## HEAT repeat-containing protein 6 (Heatr6), Rattus norvegicus

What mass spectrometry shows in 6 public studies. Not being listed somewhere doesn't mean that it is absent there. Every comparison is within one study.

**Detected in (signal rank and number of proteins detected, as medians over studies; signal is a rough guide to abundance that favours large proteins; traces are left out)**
INS-1 832/13 cells — no. 2200 of 3200 (1 study)
primitive heart tube — no. 3500 of 7100 (1 study)
heart primordium — no. 3800 of 7200 (1 study)
NR8383 cells — no. 3800 of 6000 (1 study)
INS-1E cells — no. 5000 of 10000 (1 study)
cultured neuronal cells — no. 4200 of 6300 (1 study)

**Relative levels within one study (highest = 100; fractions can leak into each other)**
fractions of INS-1E cells: cytoplasm 100, whole 41, membranes 15, nucleus 13

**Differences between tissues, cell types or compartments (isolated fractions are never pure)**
cytoplasm vs total lysate [Rattus norvegicus INS-1E cells]: 1.9× higher (n=3)
membrane fraction vs total lysate [Rattus norvegicus INS-1E cells]: 3.2× lower (n=3)
nucleus vs total lysate [Rattus norvegicus INS-1E cells]: 3.3× lower (n=3)

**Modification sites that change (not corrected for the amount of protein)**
S706 phosphorylation (A1EC95): thapsigargin vs untreated [differentiated rat L6 myotubes]: quantified only in thapsigargin (n=4)
S711 phosphorylation (A1EC95): aripiprazole vs untreated [differentiated rat L6 myotubes]: 1.8× higher (n=4)